# Effect of a week of ampicillin on polar metabolites in mouse cecal tissue

Female C57BL/6J mice received 1 g/L ampicillin or vehicle in their drinking water for seven days, and both groups got a mock glycerol gavage six hours before harvest. Ampicillin strongly reduces the commensal gut bacteria that produce short-chain fatty acids such as butyrate and propionate. Washed cecal tissue was profiled by targeted HILIC LC-MS.

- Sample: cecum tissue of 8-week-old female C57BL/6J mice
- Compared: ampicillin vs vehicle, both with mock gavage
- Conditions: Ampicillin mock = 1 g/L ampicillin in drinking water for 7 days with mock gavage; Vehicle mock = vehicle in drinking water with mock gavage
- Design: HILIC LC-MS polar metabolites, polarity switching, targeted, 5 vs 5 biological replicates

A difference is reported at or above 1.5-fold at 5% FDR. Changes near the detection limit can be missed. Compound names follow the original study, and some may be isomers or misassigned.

Of 133 compounds tested, 18 were higher and 18 lower in “Ampicillin mock” than in “Vehicle mock”.

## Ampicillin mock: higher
- Phosphocreatine: 9.1x, 5/5 agree
- N-Acetylcysteine: 8.1x, 5/5 agree
- Glutathione: 3.3x, 5/5 agree
- Isoleucine: 2.8x, 5/5 agree
- 2'-Deoxycytidine: 2.6x, 5/5 agree
- dTTP: 2.6x, 5/5 agree
- Creatinine: 2.5x, 5/5 agree
- Methionine: 2.3x, 5/5 agree
- Glucose: 2.2x, 5/5 agree
- Serine: 2x, 5/5 agree
- Asparagine: 2x, 5/5 agree
- Histidine: 1.9x, 5/5 agree
- Leucine: 1.8x, 5/5 agree
- Tryptophan: 1.8x, 5/5 agree
- Orotic acid: 1.7x, 5/5 agree
- Tyrosine: 1.7x, 5/5 agree
- Valine: 1.7x, 5/5 agree
- Phenylalanine: 1.6x, 5/5 agree

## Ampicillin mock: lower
- Butyryl-CoA: 83x, 5/5 agree
- N-Acetylornithine: 15x, 5/5 agree
- Butyrylcarnitine: 12x, 5/5 agree
- S-Adenosylhomocysteine: 5.4x, 5/5 agree
- N-Acetylglutamic acid: 3.6x, 5/5 agree
- AMP: 3.1x, 5/5 agree
- CAR 3:0: 2.9x, 5/5 agree
- dAMP: 2.7x, 5/5 agree
- UMP: 2.3x, 5/5 agree
- Uridine: 2.2x, 5/5 agree
- Adenosine: 2.2x, 5/5 agree
- Inosine: 2.1x, 5/5 agree
- Ribulose 5-phosphate: 2.1x, 5/5 agree
- Sarcosine: 1.9x, 5/5 agree
- Guanosine: 1.9x, 5/5 agree
- Aspartic acid: 1.9x, 5/5 agree
- 2-Hydroxyglutaric acid: 1.8x, 5/5 agree
- Uric acid: 1.7x, 5/5 agree

Butyrate-derived butyryl-CoA and butyrylcarnitine, and propionylcarnitine, fall sharply with ampicillin, as expected when fermenting bacteria are lost. Several essential amino acids, including isoleucine, leucine, valine, methionine, tryptophan and phenylalanine, are higher, in line with less bacterial consumption. Antibiotics also enlarge the cecum and alter its tissue composition, which may contribute to shifts such as the rise in phosphocreatine.